Aniline

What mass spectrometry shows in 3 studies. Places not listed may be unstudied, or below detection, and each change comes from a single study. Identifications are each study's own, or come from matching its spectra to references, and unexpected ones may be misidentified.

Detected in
saliva (Homo sapiens): 1 study
feces (Homo sapiens): 1 study
urine (Homo sapiens): 1 study